Proteome of human foreskin fibroblasts infected with Toxoplasma gondii RH after 48 h auxin-induced depletion of AP2XII-1 and AP2XI-2 (1 to 251 of 4021)

Human foreskin fibroblast monolayers were infected with an RH-strain Toxoplasma gondii line in which the transcription factors AP2XII-1 and AP2XI-2 carry auxin-inducible degron tags. The cultures were then treated with indole-3-acetic acid (auxin) for 48 h, which degrades both factors. In tachyzoites these two factors act as a heterodimer that recruits MORC and HDAC3 to silence merozoite genes, so removing them drives the parasites toward a merozoite-like, pre-sexual stage normally found only in the cat gut. The whole infected culture was lysed, so the sample contains both host and parasite proteins.

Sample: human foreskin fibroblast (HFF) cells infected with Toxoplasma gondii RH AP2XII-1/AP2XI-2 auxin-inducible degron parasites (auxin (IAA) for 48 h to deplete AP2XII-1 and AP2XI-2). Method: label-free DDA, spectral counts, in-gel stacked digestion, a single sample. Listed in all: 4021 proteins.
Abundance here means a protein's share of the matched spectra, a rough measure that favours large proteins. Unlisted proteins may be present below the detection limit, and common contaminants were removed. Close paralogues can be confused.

- Elongation factor 1-alpha (BN1205_013060) [A0A0F7US18] from Toxoplasma gondii	0.64%
- Pyrophosphate--fructose 6-phosphate 1-phosphotransferase (BN1205_067980) [B9Q857] from Toxoplasma gondii	0.56%
- Actin, cytoplasmic 2 (ACTG1) [P63261] from Homo sapiens	0.55%
- Myosin-9 (MYH9) [P35579] from Homo sapiens	0.53%
- Neuroblast differentiation-associated protein AHNAK (AHNAK) [Q09666] from Homo sapiens	0.46%
- Elongation factor 2, putative (BN1205_043820) [B6KID3] from Toxoplasma gondii	0.43%
- Glyceraldehyde-3-phosphate dehydrogenase (TGVEG_289690) [A0A125YJ41] from Toxoplasma gondii	0.42%
- Anonymous antigen-1 (TGVEG_312630) [A0A125YHE8] from Toxoplasma gondii	0.38%
- Filamin-A (FLNA) [P21333] from Homo sapiens	0.38%
- phosphopyruvate hydratase (BN1205_015860) [B9PH46] from Toxoplasma gondii	0.37%
- Plectin (PLEC) [Q15149] from Homo sapiens	0.35%
- Collagen alpha-3(VI) chain (COL6A3) [P12111] from Homo sapiens	0.32%
- Pyruvate kinase (BN1205_077720) [A0A0F7UWM4] from Toxoplasma gondii	0.28%
- Heat shock protein 90 (BN1205_082150) [A0A0F7V6Y1] from Toxoplasma gondii	0.28%
- Talin-1 (TLN1) [Q9Y490] from Homo sapiens	0.27%
- Actin (BN1205_039430) [A0A0F7UTC9] from Toxoplasma gondii	0.26%
- Pyruvate kinase PKM (PKM) [P14618] from Homo sapiens	0.26%
- Glyceraldehyde-3-phosphate dehydrogenase (GAPDH) [P04406] from Homo sapiens	0.26%
- 60 kDa heat shock protein, mitochondrial (HSPD1) [P10809] from Homo sapiens	0.25%
- Annexin A2 (ANXA2) [P07355] from Homo sapiens	0.25%
- Collagen alpha-1(XII) chain (COL12A1) [Q99715] from Homo sapiens	0.25%
- Tryptophan--tRNA ligase, cytoplasmic (TGVEG_288360) [B9PU09] from Toxoplasma gondii	0.25%
- Chaperonin protein BiP (BN1205_095730) [A0A0F7V8D8] from Toxoplasma gondii	0.25%
- Clathrin heavy chain 1 (CLTC) [Q00610] from Homo sapiens	0.25%
- Fructose-bisphosphate aldolase (BN1205_061250) [B9PW35] from Toxoplasma gondii	0.25%
- L-lactate dehydrogenase (BN1205_023290) [A0A0F7UY31] from Toxoplasma gondii	0.24%
- RNA helicase (BN1205_001330) [A0A0F7VFL4] from Toxoplasma gondii	0.24%
- Vimentin (VIM) [P08670] from Homo sapiens	0.23%
- Cytoplasmic dynein 1 heavy chain 1 (DYNC1H1) [Q14204] from Homo sapiens	0.23%
- Clathrin heavy chain (BN1205_084360) [B9PTE8] from Toxoplasma gondii	0.23%
- Tubulin alpha-1B chain (TUBA1B) [P68363] from Homo sapiens	0.23%
- Myoferlin (MYOF) [Q9NZM1] from Homo sapiens	0.23%
- DNA-dependent protein kinase catalytic subunit (PRKDC) [P78527] from Homo sapiens	0.22%
- Tubulin beta chain (TUBB) [P07437] from Homo sapiens	0.22%
- Alpha-actinin-1 (ACTN1) [P12814] from Homo sapiens	0.21%
- Glutamate/leucine/phenylalanine/valine dehydrogenase family protein (TGVEG_249390) [A0A125YQU5] from Toxoplasma gondii	0.21%
- Alanine--tRNA ligase (TGVEG_219540) [V4Z4M5] from Toxoplasma gondii	0.21%
- Aminopeptidase N (ANPEP) [P15144] from Homo sapiens	0.21%
- Cell division protein CDC48CY (TGVEG_273090) [B9PFU8] from Toxoplasma gondii	0.2%
- Heat shock protein 70, putative (BN1205_021100) [A0A0F7V4M1] from Toxoplasma gondii	0.2%
- Heat shock protein 90, putative (BN1205_104350) [B9QJS4] from Toxoplasma gondii	0.19%
- ATP synthase F(1) complex subunit beta, mitochondrial (ATP5F1B) [P06576] from Homo sapiens	0.19%
- Rhoptry protein ROP2A (BN1205_030050) [B9QMZ2] from Toxoplasma gondii	0.19%
- ATP synthase subunit beta (BN1205_072870) [A0A0F7UVN4] from Toxoplasma gondii	0.18%
- Endoplasmic reticulum chaperone BiP (HSPA5) [P11021] from Homo sapiens	0.18%
- Putative GCN1 (BN1205_024090) [A0A0F7UX84] from Toxoplasma gondii	0.18%
- Annexin A6 (ANXA6) [P08133] from Homo sapiens	0.18%
- Elongation factor 1-alpha 1 (EEF1A1) [P68104] from Homo sapiens	0.18%
- Endoplasmin (HSP90B1) [P14625] from Homo sapiens	0.18%
- Myosin A (BN1205_061910) [B9Q788] from Toxoplasma gondii	0.18%
- Rhoptry kinase family protein ROP42 (Incomplete catalytic triad) (BN1205_038540) [A0A0F7URY1] from Toxoplasma gondii	0.17%
- proline--tRNA ligase (A0A0F7VDP5) from Toxoplasma gondii	0.17%
- Ras GTPase-activating-like protein IQGAP1 (IQGAP1) [P46940] from Homo sapiens	0.17%
- Leucyl aminopeptidase LAP (TGVEG_290670) [A0A125YKM7] from Toxoplasma gondii	0.17%
- HEAT repeat-containing protein (BN1205_026320) [B6KJ39] from Toxoplasma gondii	0.17%
- Serpin H1 (SERPINH1) [P50454] from Homo sapiens	0.16%
- Alpha-enolase (ENO1) [P06733] from Homo sapiens	0.16%
- leucine--tRNA ligase (TGVEG_292080) [V4ZJI5] from Toxoplasma gondii	0.16%
- Rhoptry neck protein RON3 (BN1205_064400) [V4YW47] from Toxoplasma gondii	0.16%
- Heat shock protein (BN1205_000570) [B6KHU4] from Toxoplasma gondii	0.16%
- Annexin A5 (ANXA5) [P08758] from Homo sapiens	0.16%
- Filamin-B (FLNB) [O75369] from Homo sapiens	0.16%
- Protein disulfide-isomerase (BN1205_009420) [A0A0F7UU04] from Toxoplasma gondii	0.16%
- Heat shock protein HSP 90-alpha (HSP90AA1) [P07900] from Homo sapiens	0.16%
- Elongation factor 2 (EEF2) [P13639] from Homo sapiens	0.16%
- Phosphoglycerate kinase (BN1205_009660) [B9QI15] from Toxoplasma gondii	0.15%
- Filamin-C (FLNC) [Q14315] from Homo sapiens	0.15%
- Alpha-1,4 glucan phosphorylase (BN1205_094750) [A0A125YFU7] from Toxoplasma gondii	0.15%
- HEAT repeat-containing protein (BN1205_024070) [B9PGR6] from Toxoplasma gondii	0.15%
- Protein disulfide-isomerase A3 (PDIA3) [P30101] from Homo sapiens	0.14%
- Aldehyde dehydrogenase 1A1 (ALDH1A1) [P00352] from Homo sapiens	0.14%
- Aminopeptidase N (TGVEG_224350) [B9Q7I4] from Toxoplasma gondii	0.14%
- DEAD/DEAH box helicase domain-containing protein (TGVEG_294350) [B9PYA4] from Toxoplasma gondii	0.14%
- Vinculin (VCL) [P18206] from Homo sapiens	0.14%
- Protein disulfide-isomerase (P4HB) [P07237] from Homo sapiens	0.14%
- aconitate hydratase (BN1205_067770) [B9Q836] from Toxoplasma gondii	0.14%
- Phosphorylase family protein (BN1205_094720) [A0A0F7V4E5] from Toxoplasma gondii	0.14%
- Histidine--tRNA ligase, cytoplasmic (TGVEG_280600) [V4ZDJ3] from Toxoplasma gondii	0.14%
- Rhoptry kinase family protein ROP5 (Incomplete catalytic triad) (BN1205_069980) [A0A0F7VBP5] from Toxoplasma gondii	0.14%
- L-lactate dehydrogenase A chain (LDHA) [P00338] from Homo sapiens	0.13%
- CCT-beta (BN1205_103530) [A0A125YLE5] from Toxoplasma gondii	0.13%
- Neutral alpha-glucosidase AB (GANAB) [Q14697] from Homo sapiens	0.13%
- 2-oxoglutarate dehydrogenase, mitochondrial (BN1205_103920) [A0A125YTY5] from Toxoplasma gondii	0.13%
- Dense granule protein GRA12 (BN1205_082410) [B9QDT9] from Toxoplasma gondii	0.13%
- Fatty acid synthase (FASN) [P49327] from Homo sapiens	0.13%
- ATP synthase F(1) complex subunit alpha, mitochondrial (ATP5F1A) [P25705] from Homo sapiens	0.13%
- E1 ubiquitin-activating enzyme (TGVEG_290290) [V4ZP46] from Toxoplasma gondii	0.13%
- RNA helicase (BN1205_037430) [B9Q0C6] from Toxoplasma gondii	0.13%
- glutamine--tRNA ligase (BN1205_007070) [B6KTZ0] from Toxoplasma gondii	0.13%
- Fructose-bisphosphate aldolase A (ALDOA) [P04075] from Homo sapiens	0.13%
- glycine--tRNA ligase (BN1205_077460) [B9QBW5] from Toxoplasma gondii	0.12%
- p97 protein (BN1205_055600) [B9QIN9] from Toxoplasma gondii	0.12%
- Exportin, putative (BN1205_002330) [B9QCZ2] from Toxoplasma gondii	0.12%
- ADP/ATP translocase (BN1205_001930) [B9PRA8] from Toxoplasma gondii	0.12%
- Calreticulin (CALR) [P27797] from Homo sapiens	0.12%
- Peroxiredoxin (BN1205_006520) [A0A0F7V741] from Toxoplasma gondii	0.12%
- Putative thioredoxin (BN1205_038570) [B6KPH1] from Toxoplasma gondii	0.12%
- Bacterial alpha-2-macroglobulin MG10 domain-containing protein (BN1205_038390) [B9QNR2] from Toxoplasma gondii	0.12%
- Guanine nucleotide-binding protein (BN1205_037410) [A0A0F7VB49] from Toxoplasma gondii	0.12%
- Pre-mRNA processing splicing factor PRP8 (BN1205_023800) [B6KJP5] from Toxoplasma gondii	0.12%
- Heat shock protein 60 (BN1205_004250) [B9PPQ1] from Toxoplasma gondii	0.12%
- Serine-threonine phosophatase 2C (BN1205_023920) [A0A0F7UXX2] from Toxoplasma gondii	0.12%
- Putative activating signal cointegrator 1 complex subunit 3 family 1 ASCC3L1 (BN1205_063760) [A0A125YK31] from Toxoplasma gondii	0.12%
- Prostaglandin G/H synthase 2 (PTGS2) [P35354] from Homo sapiens	0.12%
- Annexin A1 (ANXA1) [P04083] from Homo sapiens	0.12%
- 14-3-3 protein (BN1205_049880) [B9Q0N7] from Toxoplasma gondii	0.12%
- DnaK family protein (BN1205_070540) [B9QLT2] from Toxoplasma gondii	0.12%
- Rhoptry protein ROP7 (BN1205_050040) [A0A0F7UN86] from Toxoplasma gondii	0.11%
- Major vault protein (MVP) [Q14764] from Homo sapiens	0.11%
- Heat shock cognate 71 kDa protein (HSPA8) [P11142] from Homo sapiens	0.11%
- Prolow-density lipoprotein receptor-related protein 1 (LRP1) [Q07954] from Homo sapiens	0.11%
- Transitional endoplasmic reticulum ATPase (VCP) [P55072] from Homo sapiens	0.11%
- T-complex protein 1 subunit alpha (BN1205_025520) [B9PHJ9] from Toxoplasma gondii	0.11%
- H(+)-transporting two-sector ATPase (BN1205_077490) [B6KAW0] from Toxoplasma gondii	0.11%
- Dynamin-like protein, putative (BN1205_058930) [B9Q341] from Toxoplasma gondii	0.11%
- Peptidase M16 inactive domain-containing protein (TGVEG_227948) [V4ZKE2] from Toxoplasma gondii	0.11%
- Leucine-rich PPR motif-containing protein, mitochondrial (LRPPRC) [P42704] from Homo sapiens	0.11%
- Non-specific serine/threonine protein kinase (BN1205_015350) [B9Q562] from Toxoplasma gondii	0.11%
- ADP/ATP translocase 2 (SLC25A5) [P05141] from Homo sapiens	0.11%
- phosphoenolpyruvate carboxykinase (ATP) (TGVEG_289650) [V4Z074] from Toxoplasma gondii	0.11%
- RNA helicase (BN1205_067220) [B9PMM2] from Toxoplasma gondii	0.11%
- Nuclease and tudor domain-containing protein (BN1205_035920) [B9PNS2] from Toxoplasma gondii	0.11%
- Dolichyl-diphosphooligosaccharide--protein glycosyltransferase subunit 2 (RPN2) [P04844] from Homo sapiens	0.11%
- asparagine--tRNA ligase (BN1205_017780) [B9Q605] from Toxoplasma gondii	0.11%
- Putative chaperonin cpn60 (BN1205_090700) [B6KFE8] from Toxoplasma gondii	0.11%
- Myosin-10 (MYH10) [P35580] from Homo sapiens	0.11%
- Dolichyl-diphosphooligosaccharide--protein glycosyltransferase subunit 1 (RPN1) [P04843] from Homo sapiens	0.11%
- protein disulfide-isomerase (BN1205_035910) [A0A0F7UTV2] from Toxoplasma gondii	0.1%
- Eukaryotic translation initiation factor 3 subunit 10, putative (BN1205_047740) [B9PUT9] from Toxoplasma gondii	0.1%
- Mitochondrial processing peptidase (BN1205_061100) [A0A0F7V839] from Toxoplasma gondii	0.1%
- serine--tRNA ligase (BN1205_000670) [B6KHT7] from Toxoplasma gondii	0.1%
- Moesin (MSN) [P26038] from Homo sapiens	0.1%
- Unconventional myosin-Ic (MYO1C) [O00159] from Homo sapiens	0.1%
- Eukaryotic translation initiation factor 3 subunit L (BN1205_020700) [B9PFX5] from Toxoplasma gondii	0.1%
- T-complex protein 1 subunit eta (BN1205_054440) [A0A125YFZ4] from Toxoplasma gondii	0.1%
- Importin-5 (IPO5) [O00410] from Homo sapiens	0.1%
- Cytoskeleton-associated protein 4 (CKAP4) [Q07065] from Homo sapiens	0.1%
- FUSE-binding protein 2 / KH-type splicing regulatory protein (BN1205_037620) [B6KT44] from Toxoplasma gondii	0.1%
- 40S ribosomal protein S7 (BN1205_092410) [B9PNL1] from Toxoplasma gondii	0.098%
- Tubulin beta chain (BN1205_052280) [B9PYN1] from Toxoplasma gondii	0.098%
- Importin-beta N-terminal domain-containing protein (BN1205_063990) [V4ZJA7] from Toxoplasma gondii	0.097%
- Chaperone clpB 1 protein, putative (BN1205_055550) [A0A0F7USX6] from Toxoplasma gondii	0.097%
- valine--tRNA ligase (BN1205_056570) [A0A0F7UQB9] from Toxoplasma gondii	0.097%
- DEAH-box RNA/DNA helicase, putative (BN1205_009850) [B9QI34] from Toxoplasma gondii	0.095%
- GMP synthase [glutamine-hydrolyzing] (BN1205_025130) [A0A0F7UX22] from Toxoplasma gondii	0.095%
- Tenascin (TNC) [P24821] from Homo sapiens	0.095%
- Lysine--tRNA ligase (BN1205_043580) [B9Q018] from Toxoplasma gondii	0.095%
- Coatomer alpha subunit, putative (BN1205_090650) [B9QK32] from Toxoplasma gondii	0.094%
- Transketolase (TKT) [P29401] from Homo sapiens	0.094%
- threonine--tRNA ligase (BN1205_007520) [B9Q2S1] from Toxoplasma gondii	0.094%
- Carbamoyl phosphate synthetase II (BN1205_030630) [B9QN40] from Toxoplasma gondii	0.094%
- Vacuolar proton pump subunit B (BN1205_070070) [B9PQR4] from Toxoplasma gondii	0.094%
- Heat shock protein HSP 90-beta (HSP90AB1) [P08238] from Homo sapiens	0.094%
- Phosphoglycerate mutase (TGVEG_297060) [A0A125YK30] from Toxoplasma gondii	0.094%
- isocitrate dehydrogenase (NADP(+)) (TGVEG_313140) [A0A125YST2] from Toxoplasma gondii	0.094%
- Eukaryotic translation initiation factor 3 subunit B (BN1205_053270) [B9PYW7] from Toxoplasma gondii	0.094%
- Bifunctional dihydrofolate reductase-thymidylate synthase (TGVEG_249180) [B9PR34] from Toxoplasma gondii	0.093%
- Trifunctional enzyme subunit alpha, mitochondrial (HADHA) [P40939] from Homo sapiens	0.093%
- 60S acidic ribosomal protein P0 (BN1205_071330) [A0A0F7VC17] from Toxoplasma gondii	0.091%
- Mitochondrial-processing peptidase alpha subunit, putative (BN1205_046660) [B9PUJ6] from Toxoplasma gondii	0.091%
- Dynein heavy chain, cytoplasmic (TGVEG_294550) [A0A125YWN6] from Toxoplasma gondii	0.091%
- Triosephosphate isomerase (BN1205_066900) [B9PMJ9] from Toxoplasma gondii	0.091%
- T-complex protein 1 subunit delta (BN1205_020320) [B6KDJ0] from Toxoplasma gondii	0.091%
- Eukaryotic translation initiation factor 3 subunit M (BN1205_006590) [B9PQ71] from Toxoplasma gondii	0.09%
- Myosin D (BN1205_049730) [B6KC84] from Toxoplasma gondii	0.09%
- Alpha-actinin-4 (ACTN4) [O43707] from Homo sapiens	0.09%
- Tubulin alpha chain (BN1205_101500) [B9PJD4] from Toxoplasma gondii	0.088%
- Rhoptry neck protein RON8 (TGVEG_306060) [A0A125YRV5] from Toxoplasma gondii	0.088%
- Dihydropyrimidinase-related protein 2 (DPYSL2) [Q16555] from Homo sapiens	0.088%
- Coatomer subunit alpha (COPA) [P53621] from Homo sapiens	0.087%
- Rab GDP dissociation inhibitor beta (GDI2) [P50395] from Homo sapiens	0.087%
- Stalled ribosome sensor GCN1 (GCN1) [Q92616] from Homo sapiens	0.087%
- Glucose-6-phosphate 1-dehydrogenase (TGVEG_278830) [B6KRW3] from Toxoplasma gondii	0.087%
- Hypoxia up-regulated protein 1 (HYOU1) [Q9Y4L1] from Homo sapiens	0.087%
- Corepressor complex CRC230 (BN1205_106750) [A0A0F7V117] from Toxoplasma gondii	0.087%
- X-ray repair cross-complementing protein 6 (XRCC6) [P12956] from Homo sapiens	0.087%
- Heat shock protein 90, putative (BN1205_014980) [A0A0F7UMP6] from Toxoplasma gondii	0.086%
- Extended synaptotagmin-1 (ESYT1) [Q9BSJ8] from Homo sapiens	0.086%
- Importin subunit beta-1 (KPNB1) [Q14974] from Homo sapiens	0.086%
- transketolase (BN1205_009730) [A0A0F7UQR5] from Toxoplasma gondii	0.084%
- ATP-citrate synthase (ACLY) [P53396] from Homo sapiens	0.084%
- GTP-binding nuclear protein (A0A0F7VF24) from Toxoplasma gondii	0.084%
- NADH-cytochrome b5 reductase 3 (CYB5R3) [P00387] from Homo sapiens	0.084%
- SAG-related sequence SRS44 (BN1205_081610) [B9QEX1] from Toxoplasma gondii	0.084%
- P-type Ca(2+) transporter (BN1205_025160) [B6KJD0] from Toxoplasma gondii	0.084%
- 40S ribosomal protein S5, putative (BN1205_102420) [B9PPE8] from Toxoplasma gondii	0.084%
- HECT-type E3 ubiquitin transferase (BN1205_050260) [A0A0F7UT05] from Toxoplasma gondii	0.083%
- Putative transmembrane protein (BN1205_054570) [V4ZBY1] from Toxoplasma gondii	0.083%
- Beta'-coat protein (BN1205_062230) [V5B518] from Toxoplasma gondii	0.081%
- D-3-phosphoglycerate dehydrogenase (BN1205_091750) [B9PNE7] from Toxoplasma gondii	0.081%
- Uncharacterized protein (TGVEG_268835) [V4ZS66] from Toxoplasma gondii	0.081%
- isoleucine--tRNA ligase (A0A0F7URG9) from Toxoplasma gondii	0.081%
- Eukaryotic translation initiation factor 3 subunit C (BN1205_013330) [A0A0F7UU03] from Toxoplasma gondii	0.081%
- Ribosomal protein L5, putative (BN1205_011140) [B9PV52] from Toxoplasma gondii	0.081%
- AP-2 complex subunit beta (AP2B1) [P63010] from Homo sapiens	0.081%
- acid phosphatase (BN1205_070530) [A0A0F7VDV9] from Toxoplasma gondii	0.081%
- DJ-1 family protein (BN1205_031580) [B9PZH8] from Toxoplasma gondii	0.081%
- Ubiquitin-like modifier-activating enzyme 1 (UBA1) [P22314] from Homo sapiens	0.08%
- phosphoglucomutase (alpha-D-glucose-1,6-bisphosphate-dependent) (BN1205_033350) [A0A0F7USE7] from Toxoplasma gondii	0.08%
- Collagen alpha-1(VI) chain (COL6A1) [P12109] from Homo sapiens	0.08%
- Prolyl 4-hydroxylase subunit alpha-1 (P4HA1) [P13674] from Homo sapiens	0.08%
- UDP-glucose:glycoprotein glucosyltransferase 1 (UGGT1) [Q9NYU2] from Homo sapiens	0.08%
- Membrane-associated calcum-binding protein,related (BN1205_025920) [B6KJ69] from Toxoplasma gondii	0.08%
- Long-chain fatty acid CoA ligase, putative (BN1205_103635) [V4YTZ2] from Toxoplasma gondii	0.08%
- Nucleosome assembly domain-containing protein (BN1205_082390) [B9PTY1] from Toxoplasma gondii	0.078%
- Heat shock protein, putative (BN1205_076550) [A0A0F7V187] from Toxoplasma gondii	0.078%
- Coatomer subunit beta (COPB1) [P53618] from Homo sapiens	0.078%
- Eukaryotic initiation factor 4A-I (EIF4A1) [P60842] from Homo sapiens	0.078%
- DnaK family protein (BN1205_067845) [V4ZFG5] from Toxoplasma gondii	0.078%
- Peptidyl-prolyl cis-trans isomerase FKBP10 (FKBP10) [Q96AY3] from Homo sapiens	0.078%
- Spectrin alpha chain, non-erythrocytic 1 (SPTAN1) [Q13813] from Homo sapiens	0.078%
- RNA helicase (BN1205_022010) [B6KK38] from Toxoplasma gondii	0.078%
- SAG-related sequence SRS29B (TGVEG_233460) [V4Z6M2] from Toxoplasma gondii	0.078%
- SAG-related sequence protein SRS48K (TGVEG_442360) [V4Z6S0] from Toxoplasma gondii	0.078%
- Small ribosomal subunit protein eS1 (BN1205_022930) [B9PGG2] from Toxoplasma gondii	0.077%
- Coatomer subunit gamma-1 (COPG1) [Q9Y678] from Homo sapiens	0.077%
- Nucleolar protein NOP5, putative (BN1205_043760) [B9QF67] from Toxoplasma gondii	0.077%
- cAMP-dependent protein kinase regulatory subunit (BN1205_089740) [A0A0F7UTU3] from Toxoplasma gondii	0.077%
- Atlastin-3 (ATL3) [Q6DD88] from Homo sapiens	0.077%
- Superoxide dismutase (BN1205_101410) [A0A0F7V5R2] from Toxoplasma gondii	0.077%
- Phosphoglycerate kinase 1 (PGK1) [P00558] from Homo sapiens	0.077%
- U5 small nuclear ribonucleoprotein, putative (BN1205_033450) [A0A0F7UWW2] from Toxoplasma gondii	0.076%
- Spectrin beta chain, non-erythrocytic 1 (SPTBN1) [Q01082] from Homo sapiens	0.076%
- protein-synthesizing GTPase (BN1205_061320) [B9PW44] from Toxoplasma gondii	0.076%
- HEAT repeat-containing protein (BN1205_012790) [B9PYG8] from Toxoplasma gondii	0.076%
- HEAT repeat-containing protein 1 (BN1205_095120) [B6KAG9] from Toxoplasma gondii	0.076%
- non-specific serine/threonine protein kinase (TGVEG_301440) [A0A125YH31] from Toxoplasma gondii	0.076%
- Ribosomal protein RPL4 (TGVEG_309120) [A0A125YJY9] from Toxoplasma gondii	0.076%
- Polypyrimidine track-binding protein, putative (BN1205_084070) [B9PTG9] from Toxoplasma gondii	0.076%
- L-lactate dehydrogenase (TGVEG_318430) [V4Z6Z1] from Toxoplasma gondii	0.074%
- T-complex protein 1 subunit gamma (BN1205_043850) [B9Q045] from Toxoplasma gondii	0.074%
- Peroxiredoxin-6 (PRDX6) [P30041] from Homo sapiens	0.074%
- protein disulfide-isomerase (BN1205_064730) [B9PM19] from Toxoplasma gondii	0.074%
- Ribosomal protein (BN1205_030320) [B9PZT4] from Toxoplasma gondii	0.074%
- Eukaryotic translation initiation factor 3 subunit H (TGVEG_251500) [B6KHR8] from Toxoplasma gondii	0.074%
- methionine--tRNA ligase (BN1205_083160) [B9QDZ9] from Toxoplasma gondii	0.074%
- Elongation factor 1-gamma, putative (BN1205_007630) [B9Q2T3] from Toxoplasma gondii	0.074%
- Glycerol-3-phosphate dehydrogenase, mitochondrial (GPD2) [P43304] from Homo sapiens	0.074%
- Importin-alpha re-exporter, putative (BN1205_056990) [A0A125YW03] from Toxoplasma gondii	0.074%
- DnaK family domain containing protein (BN1205_012935) [A0A125YRM9] from Toxoplasma gondii	0.073%
- CCT-theta (BN1205_035610) [A0A125YSE3] from Toxoplasma gondii	0.073%
- Catalase (BN1205_023390) [B6KJS2] from Toxoplasma gondii	0.073%
- DnaJ domain-containing protein (BN1205_095340) [A0A125YKU7] from Toxoplasma gondii	0.073%
- RNA helicase (BN1205_060670) [B9PVZ6] from Toxoplasma gondii	0.073%
- PAN domain-containing protein (BN1205_058410) [A0A0F7V2N5] from Toxoplasma gondii	0.073%
- 26S proteasome non-ATPase regulatory subunit 1,putative (BN1205_049930) [A0A0F7UVS5] from Toxoplasma gondii	0.073%
- Sodium/potassium-transporting ATPase subunit alpha-1 (ATP1A1) [P05023] from Homo sapiens	0.071%
- ADP-ribosylation factor (BN1205_055320) [V5B319] from Toxoplasma gondii	0.071%
- Coatomer subunit beta (BN1205_085900) [B9QPA4] from Toxoplasma gondii	0.071%
- 40S ribosomal protein S6 (BN1205_008650) [B9PVR5] from Toxoplasma gondii	0.071%
- KH domain-containing protein (BN1205_061360) [A0A0F7V9W8] from Toxoplasma gondii	0.071%

Host and parasite proteins are interleaved near the top. Parasite glycolytic enzymes (pyrophosphate-dependent phosphofructokinase, GAPDH, enolase, pyruvate kinase, aldolase, lactate dehydrogenase), translation elongation factors, myosin A and rhoptry proteins such as ROP2A and ROP42 sit alongside fibroblast cytoskeletal and matrix proteins such as non-muscle myosin-9, AHNAK, filamin-A, plectin and collagens VI and XII. Values are each protein's share of all spectral counts in the sample, not absolute amounts. Because the lysate mixes two organisms, a protein's share reflects both its abundance within its own organism and the host-to-parasite ratio of the culture.